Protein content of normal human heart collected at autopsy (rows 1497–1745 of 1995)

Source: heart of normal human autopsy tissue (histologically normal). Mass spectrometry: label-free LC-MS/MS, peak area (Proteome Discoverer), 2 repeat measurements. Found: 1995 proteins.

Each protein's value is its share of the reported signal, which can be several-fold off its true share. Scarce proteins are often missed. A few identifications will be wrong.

| gene name | name | share (ppm) | seen in |
| --- | --- | --- | --- |
| IGHV1-3 | Immunoglobulin heavy variable 1-3 | 11 | 1/2 |
| RPL36AL | Ribosomal protein eL42-like | 11 | 1/2 |
| LRP1 | Prolow-density lipoprotein receptor-related protein 1 | 11 | 2/2 |
| MOB1B | MOB kinase activator 1B | 11 | 2/2 |
| TRIO | Triple functional domain protein | 11 | 1/2 |
| COPS4 | COP9 signalosome complex subunit 4 | 11 | 1/2 |
| DCPS | m7GpppX diphosphatase | 11 | 2/2 |
| SH3BGR | SH3 domain-binding glutamic acid-rich protein | 11 | 2/2 |
| HLA-E | HLA class I histocompatibility antigen, alpha chain E | 11 | 2/2 |
| MFGE8 | Lactadherin | 11 | 2/2 |
| RPL8 | Large ribosomal subunit protein uL2 | 11 | 1/2 |
| ARSB | Arylsulfatase B | 10 | 2/2 |
| VPS13C | Intermembrane lipid transfer protein VPS13C | 10 | 2/2 |
| GRB2 | Growth factor receptor-bound protein 2 | 10 | 1/2 |
| MRPL38 | Large ribosomal subunit protein mL38 | 10 | 2/2 |
| HP1BP3 | Heterochromatin protein 1-binding protein 3 | 10 | 2/2 |
| RPA2 | Replication protein A 32 kDa subunit | 10 | 1/2 |
| PRKAG2 | 5'-AMP-activated protein kinase subunit gamma-2 | 10 | 2/2 |
| CTSH | Pro-cathepsin H | 10 | 1/2 |
| RUVBL2 | RuvB-like 2 | 10 | 2/2 |
| SLIRP | SRA stem-loop-interacting RNA-binding protein, mitochondrial | 10 | 1/2 |
| ACTR2 | Actin-related protein 2 | 10 | 1/2 |
| TIGAR | Fructose-2,6-bisphosphatase TIGAR | 10 | 2/2 |
| HPCAL1 | Hippocalcin-like protein 1 | 10 | 2/2 |
| PPIL3 | Peptidyl-prolyl cis-trans isomerase-like 3 | 10 | 2/2 |
| ARL3 | ADP-ribosylation factor-like protein 3 | 10 | 2/2 |
| APPL1 | DCC-interacting protein 13-alpha | 10 | 1/2 |
| PPP1R12C | Protein phosphatase 1 regulatory subunit 12C | 10 | 2/2 |
| U2AF2 | Splicing factor U2AF 65 kDa subunit | 10 | 1/2 |
| MAPK14 | Mitogen-activated protein kinase 14 | 10 | 2/2 |
| CLPTM1 | Putative lipid scramblase CLPTM1 | 10 | 1/2 |
| HLA-B | HLA class I histocompatibility antigen, B alpha chain | 9.9 | 2/2 |
| PDP1 | [Pyruvate dehydrogenase [acetyl-transferring]]-phosphatase 1, mitochondrial | 9.9 | 2/2 |
| NRP1 | Neuropilin-1 | 9.8 | 2/2 |
| BAG2 | BAG family molecular chaperone regulator 2 | 9.8 | 1/2 |
| UBQLN2 | Ubiquilin-2 | 9.8 | 2/2 |
| LRPAP1 | Alpha-2-macroglobulin receptor-associated protein | 9.8 | 1/2 |
| HOMER1 | Homer protein homolog 1 | 9.7 | 2/2 |
| NIF3L1 | NIF3-like protein 1 | 9.7 | 1/2 |
| ECSIT | Evolutionarily conserved signaling intermediate in Toll pathway, mitochondrial | 9.7 | 1/2 |
| ERP29 | Endoplasmic reticulum resident protein 29 | 9.7 | 1/2 |
| NUDT16 | U8 snoRNA-decapping enzyme | 9.6 | 1/2 |
| ATPAF1 | ATP synthase mitochondrial F1 complex assembly factor 1 | 9.6 | 1/2 |
| NDUFAF2 | NADH dehydrogenase [ubiquinone] 1 alpha subcomplex assembly factor 2 | 9.6 | 1/2 |
| HSPBP1 | Hsp70-binding protein 1 | 9.6 | 1/2 |
| CTSG | Cathepsin G | 9.6 | 2/2 |
| GMPR | GMP reductase 1 | 9.6 | 2/2 |
| DYNC1LI2 | Cytoplasmic dynein 1 light intermediate chain 2 | 9.5 | 2/2 |
| SNX3 | Sorting nexin-3 | 9.5 | 2/2 |
| REEP5 | Receptor expression-enhancing protein 5 | 9.5 | 1/2 |
| BST1 | ADP-ribosyl cyclase/cyclic ADP-ribose hydrolase 2 | 9.5 | 1/2 |
| GNG12 | Guanine nucleotide-binding protein G(I)/G(S)/G(O) subunit gamma-12 | 9.4 | 1/2 |
| SYNPO | Synaptopodin | 9.4 | 2/2 |
| FARSB | Phenylalanine--tRNA ligase beta subunit | 9.4 | 2/2 |
| VAPB | Vesicle-associated membrane protein-associated protein B/C | 9.3 | 1/2 |
| ARL8A | ADP-ribosylation factor-like protein 8A | 9.2 | 2/2 |
| ARL8B | ADP-ribosylation factor-like protein 8B | 9.2 | 2/2 |
| RNPEP | Aminopeptidase B | 9.2 | 2/2 |
| MYLK2 | Myosin light chain kinase 2, skeletal/cardiac muscle | 9.2 | 1/2 |
| MAPK12 | Mitogen-activated protein kinase 12 | 9.2 | 1/2 |
| MAPK8 | Mitogen-activated protein kinase 8 | 9.2 | 1/2 |
| CMYA5 | Cardiomyopathy-associated protein 5 | 9.2 | 2/2 |
| CD14 | Monocyte differentiation antigen CD14 | 9.1 | 1/2 |
| USP5 | Ubiquitin carboxyl-terminal hydrolase 5 | 9.1 | 2/2 |
| PLEKHA2 | Pleckstrin homology domain-containing family A member 2 | 9 | 1/2 |
| STOML3 | Stomatin-like protein 3 | 9 | 1/2 |
| NDRG3 | Protein NDRG3 | 9 | 1/2 |
| IGHV3-30 | Immunoglobulin heavy variable 3-30 | 9 | 2/2 |
| JCHAIN | Immunoglobulin J chain | 8.9 | 2/2 |
| PPP1R13L | RelA-associated inhibitor | 8.9 | 1/2 |
| ATAD3A | ATPase family AAA domain-containing protein 3A | 8.9 | 2/2 |
| CSE1L | Exportin-2 | 8.8 | 2/2 |
| DNAJA3 | DnaJ homolog subfamily A member 3, mitochondrial | 8.8 | 1/2 |
| MTX1 | Metaxin-1 | 8.8 | 1/2 |
| THSD4 | Thrombospondin type-1 domain-containing protein 4 | 8.7 | 1/2 |
| CPQ | Carboxypeptidase Q | 8.7 | 2/2 |
| LSS | Lanosterol synthase | 8.6 | 2/2 |
| NLN | Neurolysin, mitochondrial | 8.6 | 1/2 |
| GFM2 | Ribosome-releasing factor 2, mitochondrial | 8.6 | 1/2 |
| PLAA | Phospholipase A-2-activating protein | 8.6 | 2/2 |
| QARS1 | Glutamine--tRNA ligase | 8.5 | 2/2 |
| PIR | Pirin | 8.5 | 1/2 |
| RPL37A | Large ribosomal subunit protein eL43 | 8.5 | 2/2 |
| EIF3B | Eukaryotic translation initiation factor 3 subunit B | 8.4 | 2/2 |
| ATP6V1H | V-type proton ATPase subunit H | 8.4 | 1/2 |
| TPR | Nucleoprotein TPR | 8.4 | 1/2 |
| SERPINF2 | Alpha-2-antiplasmin | 8.4 | 1/2 |
| RPL32 | Large ribosomal subunit protein eL32 | 8.3 | 1/2 |
| KDSR | 3-ketodihydrosphingosine reductase | 8.3 | 1/2 |
| SH3GLB1 | Endophilin-B1 | 8.2 | 2/2 |
| LMO7 | LIM domain only protein 7 | 8.2 | 1/2 |
| PDK1 | [Pyruvate dehydrogenase (acetyl-transferring)] kinase isozyme 1, mitochondrial | 8.2 | 1/2 |
| MYADM | Myeloid-associated differentiation marker | 8.1 | 1/2 |
| ESRP2 | Epithelial splicing regulatory protein 2 | 8.1 | 1/2 |
| ESRP1 | Epithelial splicing regulatory protein 1 | 8.1 | 1/2 |
| SLC27A1 | Long-chain fatty acid transport protein 1 | 8.1 | 2/2 |
| HSPB3 | Heat shock protein beta-3 | 8.1 | 2/2 |
| NCALD | Neurocalcin-delta | 8 | 1/2 |
| HPCA | Neuron-specific calcium-binding protein hippocalcin | 8 | 1/2 |
| EML1 | Echinoderm microtubule-associated protein-like 1 | 8 | 1/2 |
| ACYP1 | Acylphosphatase-1 | 8 | 2/2 |
| HMBS | Porphobilinogen deaminase | 8 | 1/2 |
| CACYBP | Calcyclin-binding protein | 7.9 | 1/2 |
| NAPG | Gamma-soluble NSF attachment protein | 7.9 | 1/2 |
| VPS29 | Vacuolar protein sorting-associated protein 29 | 7.9 | 2/2 |
| PCBD2 | Pterin-4-alpha-carbinolamine dehydratase 2 | 7.8 | 1/2 |
| HDHD5 | Haloacid dehalogenase-like hydrolase domain-containing 5 | 7.8 | 1/2 |
| SMNDC1 | Survival of motor neuron-related-splicing factor 30 | 7.8 | 1/2 |
| ILK | Scaffold protein ILK | 7.8 | 1/2 |
| USO1 | General vesicular transport factor p115 | 7.7 | 2/2 |
| LRRC47 | Leucine-rich repeat-containing protein 47 | 7.7 | 1/2 |
| HYOU1 | Hypoxia up-regulated protein 1 | 7.6 | 2/2 |
| TNPO2 | Transportin-2 | 7.6 | 2/2 |
| TNPO1 | Transportin-1 | 7.6 | 2/2 |
| IARS1 | Isoleucine--tRNA ligase, cytoplasmic | 7.6 | 2/2 |
| LSM8 | U6 snRNA-associated Sm-like protein LSm8 | 7.6 | 1/2 |
| SPG7 | Mitochondrial inner membrane m-AAA protease component paraplegin | 7.6 | 1/2 |
| CARS2 | Probable cysteine--tRNA ligase, mitochondrial | 7.6 | 1/2 |
| MRPL49 | Large ribosomal subunit protein mL49 | 7.6 | 1/2 |
| SERPINA7 | Thyroxine-binding globulin | 7.5 | 2/2 |
| EPB41 | Protein 4.1 | 7.4 | 1/2 |
| SPTA1 | Spectrin alpha chain, erythrocytic 1 | 7.4 | 2/2 |
| ACACB | Acetyl-CoA carboxylase 2 | 7.4 | 1/2 |
| DAD1 | Dolichyl-diphosphooligosaccharide--protein glycosyltransferase subunit DAD1 | 7.4 | 1/2 |
| TMED10 | Transmembrane emp24 domain-containing protein 10 | 7.4 | 1/2 |
| NUDT21 | Cleavage and polyadenylation specificity factor subunit 5 | 7.4 | 1/2 |
| DPY30 | Protein dpy-30 homolog | 7.3 | 2/2 |
| PSMD9 | 26S proteasome non-ATPase regulatory subunit 9 | 7.3 | 1/2 |
| EIF3L | Eukaryotic translation initiation factor 3 subunit L | 7.3 | 1/2 |
| PIGS | GPI-anchor transamidase component PIGS | 7.3 | 1/2 |
| LNPK | Endoplasmic reticulum junction formation protein lunapark | 7.2 | 1/2 |
| HNRNPUL2 | Heterogeneous nuclear ribonucleoprotein U-like protein 2 | 7.2 | 2/2 |
| ILVBL | 2-hydroxyacyl-CoA lyase 2 | 7.2 | 1/2 |
| PAFAH1B1 | Platelet-activating factor acetylhydrolase IB subunit beta | 7.2 | 1/2 |
| CORO1C | Coronin-1C | 7.1 | 1/2 |
| SMIM20 | Small integral membrane protein 20 | 7.1 | 2/2 |
| PPM1A | Protein phosphatase 1A | 7.1 | 2/2 |
| RPL35A | Large ribosomal subunit protein eL33 | 7.1 | 2/2 |
| MFN1 | Mitofusin-1 | 7.1 | 2/2 |
| PLCXD3 | PI-PLC X domain-containing protein 3 | 7.1 | 2/2 |
| SUGT1 | Protein SGT1 homolog | 7 | 2/2 |
| AHSP | Alpha-hemoglobin-stabilizing protein | 7 | 1/2 |
| SLC27A6 | Long-chain fatty acid transport protein 6 | 7 | 1/2 |
| PTGDS | Prostaglandin-H2 D-isomerase | 7 | 1/2 |
| GCLC | Glutamate--cysteine ligase catalytic subunit | 6.9 | 1/2 |
| COASY | Bifunctional coenzyme A synthase | 6.9 | 1/2 |
| TRIM55 | Tripartite motif-containing protein 55 | 6.9 | 1/2 |
| TRIM54 | Tripartite motif-containing protein 54 | 6.9 | 1/2 |
| CUL5 | Cullin-5 | 6.9 | 2/2 |
| PFKFB3 | 6-phosphofructo-2-kinase/fructose-2,6-bisphosphatase 3 | 6.8 | 2/2 |
| PFKFB2 | 6-phosphofructo-2-kinase/fructose-2,6-bisphosphatase 2 | 6.8 | 2/2 |
| PEA15 | Astrocytic phosphoprotein PEA-15 | 6.7 | 2/2 |
| EIF2S1 | Eukaryotic translation initiation factor 2 subunit 1 | 6.7 | 1/2 |
| LIMCH1 | LIM and calponin homology domains-containing protein 1 | 6.7 | 2/2 |
| ABCB8 | Mitochondrial potassium channel ATP-binding subunit | 6.7 | 1/2 |
| PTCD3 | Small ribosomal subunit protein mS39 | 6.7 | 1/2 |
| OPLAH | 5-oxoprolinase | 6.7 | 1/2 |
| EIF3E | Eukaryotic translation initiation factor 3 subunit E | 6.6 | 2/2 |
| SPTBN4 | Spectrin beta chain, non-erythrocytic 4 | 6.6 | 2/2 |
| DARS1 | Aspartate--tRNA ligase, cytoplasmic | 6.6 | 2/2 |
| ANK1 | Ankyrin-1 | 6.6 | 2/2 |
| RBM28 | RNA-binding protein 28 | 6.6 | 1/2 |
| TXNDC5 | Thioredoxin domain-containing protein 5 | 6.6 | 2/2 |
| NHERF2 | Na(+)/H(+) exchange regulatory cofactor NHE-RF2 | 6.5 | 1/2 |
| MYZAP | Myocardial zonula adherens protein | 6.5 | 1/2 |
| SND1 | Staphylococcal nuclease domain-containing protein 1 | 6.5 | 2/2 |
| SYNPO2L | Synaptopodin 2-like protein | 6.5 | 2/2 |
| SNTB2 | Beta-2-syntrophin | 6.5 | 1/2 |
| MFAP2 | Microfibrillar-associated protein 2 | 6.5 | 2/2 |
| AGO1 | Protein argonaute-1 | 6.5 | 1/2 |
| DHRS4 | Dehydrogenase/reductase SDR family member 4 | 6.4 | 1/2 |
| KYAT1 | Kynurenine--oxoglutarate transaminase 1 | 6.4 | 1/2 |
| MSRB3 | Methionine-R-sulfoxide reductase B3 | 6.4 | 1/2 |
| TRIM28 | Transcription intermediary factor 1-beta | 6.3 | 2/2 |
| MRPS17 | Small ribosomal subunit protein uS17m | 6.3 | 2/2 |
| TMTC3 | Protein O-mannosyl-transferase TMTC3 | 6.3 | 2/2 |
| PCYT2 | Ethanolamine-phosphate cytidylyltransferase | 6.3 | 1/2 |
| COMTD1 | Catechol O-methyltransferase domain-containing protein 1 | 6.3 | 1/2 |
| SYNE1 | Nesprin-1 | 6.2 | 2/2 |
| EIF3F | Eukaryotic translation initiation factor 3 subunit F | 6.2 | 1/2 |
| GFER | FAD-linked sulfhydryl oxidase ALR | 6.2 | 1/2 |
| RBP4 | Retinol-binding protein 4 | 6.2 | 2/2 |
| SPTBN2 | Spectrin beta chain, non-erythrocytic 2 | 6.2 | 1/2 |
| MMAB | Corrinoid adenosyltransferase MMAB | 6.2 | 1/2 |
| TMEM167A | Protein kish-A | 6.2 | 1/2 |
| MRPL19 | Large ribosomal subunit protein bL19m | 6.2 | 2/2 |
| TXNRD1 | Thioredoxin reductase 1, cytoplasmic | 6.2 | 2/2 |
| PPP1R7 | Protein phosphatase 1 regulatory subunit 7 | 6.1 | 2/2 |
| DDRGK1 | DDRGK domain-containing protein 1 | 6.1 | 2/2 |
| VARS1 | Valine--tRNA ligase | 6 | 2/2 |
| HDGF | Hepatoma-derived growth factor | 6 | 1/2 |
| TOP2B | DNA topoisomerase 2-beta | 6 | 1/2 |
| STRBP | Spermatid perinuclear RNA-binding protein | 6 | 1/2 |
| EHBP1 | EH domain-binding protein 1 | 6 | 1/2 |
| BAZ2A | Bromodomain adjacent to zinc finger domain protein 2A | 6 | 1/2 |
| NECAP1 | Adaptin ear-binding coat-associated protein 1 | 6 | 1/2 |
| DRG1 | Developmentally-regulated GTP-binding protein 1 | 6 | 2/2 |
| PEPD | Xaa-Pro dipeptidase | 5.9 | 1/2 |
| C2 | Complement C2 | 5.9 | 1/2 |
| DDN | Dendrin | 5.9 | 1/2 |
| MRC1 | Macrophage mannose receptor 1 | 5.9 | 2/2 |
| TJP1 | Tight junction protein 1 | 5.9 | 2/2 |
| DNAJB6 | DnaJ homolog subfamily B member 6 | 5.7 | 1/2 |
| CCAR2 | Cell cycle and apoptosis regulator protein 2 | 5.7 | 1/2 |
| CTSA | Lysosomal protective protein | 5.7 | 1/2 |
| NOMO2 | BOS complex subunit NOMO2 | 5.7 | 2/2 |
| NOMO1 | BOS complex subunit NOMO1 | 5.7 | 2/2 |
| THBS1 | Thrombospondin-1 | 5.7 | 1/2 |
| CRKL | Crk-like protein | 5.7 | 1/2 |
| PTER | N-acetyltaurine hydrolase | 5.6 | 1/2 |
| TSNAX | Translin-associated protein X | 5.6 | 1/2 |
| CUL3 | Cullin-3 | 5.6 | 1/2 |
| FTO | Alpha-ketoglutarate-dependent dioxygenase FTO | 5.6 | 2/2 |
| AKAP12 | A-kinase anchor protein 12 | 5.6 | 2/2 |
| ANP32E | Acidic leucine-rich nuclear phosphoprotein 32 family member E | 5.5 | 1/2 |
| DUT | Deoxyuridine 5'-triphosphate nucleotidohydrolase, mitochondrial | 5.5 | 1/2 |
| ACSS3 | Acyl-CoA synthetase short-chain family member 3, mitochondrial | 5.5 | 1/2 |
| SARS1 | Serine--tRNA ligase, cytoplasmic | 5.5 | 1/2 |
| TBC1D4 | TBC1 domain family member 4 | 5.5 | 1/2 |
| ADPRS | ADP-ribosylhydrolase ARH3 | 5.5 | 1/2 |
| PRMT5 | Protein arginine N-methyltransferase 5 | 5.4 | 1/2 |
| EPB41L2 | Band 4.1-like protein 2 | 5.4 | 1/2 |
| ANKRD52 | Serine/threonine-protein phosphatase 6 regulatory ankyrin repeat subunit C | 5.4 | 1/2 |
| NDUFAF1 | Complex I intermediate-associated protein 30, mitochondrial | 5.4 | 1/2 |
| HNRNPL | Heterogeneous nuclear ribonucleoprotein L | 5.4 | 1/2 |
| ENG | Endoglin | 5.4 | 1/2 |
| GK2 | Glycerol kinase 2 | 5.4 | 1/2 |
| APOB | Apolipoprotein B-100 | 5.4 | 2/2 |
| ADRM1 | Proteasomal ubiquitin receptor ADRM1 | 5.4 | 1/2 |
| EIF3K | Eukaryotic translation initiation factor 3 subunit K | 5.4 | 1/2 |
| HNRNPA0 | Heterogeneous nuclear ribonucleoprotein A0 | 5.4 | 1/2 |
| MRPL17 | Large ribosomal subunit protein bL17m | 5.3 | 2/2 |
| MRPS18C | Small ribosomal subunit protein bS18m | 5.3 | 1/2 |
| KPNA3 | Importin subunit alpha-4 | 5.2 | 1/2 |
| VPS26C | Vacuolar protein sorting-associated protein 26C | 5.2 | 2/2 |
| MTA3 | Metastasis-associated protein MTA3 | 5.2 | 1/2 |
| RCN1 | Reticulocalbin-1 | 5.2 | 1/2 |
| EPDR1 | Mammalian ependymin-related protein 1 | 5.2 | 2/2 |
| SULT1A3 | Sulfotransferase 1A3 | 5.2 | 1/2 |
| SAMHD1 | Deoxynucleoside triphosphate triphosphohydrolase SAMHD1 | 5.1 | 2/2 |
| RPS6KA6 | Ribosomal protein S6 kinase alpha-6 | 5.1 | 1/2 |
| LRRC20 | Leucine-rich repeat-containing protein 20 | 5.1 | 2/2 |
| FUCA1 | Tissue alpha-L-fucosidase | 5.1 | 1/2 |
| ABCA8 | ABC-type organic anion transporter ABCA8 | 5 | 1/2 |
| CMPK1 | UMP-CMP kinase | 5 | 2/2 |
| AK5 | Adenylate kinase isoenzyme 5 | 5 | 1/2 |
| TTR | Transthyretin | 5 | 1/2 |
| EIF5 | Eukaryotic translation initiation factor 5 | 4.9 | 1/2 |
| ATP1B3 | Sodium/potassium-transporting ATPase subunit beta-3 | 4.9 | 1/2 |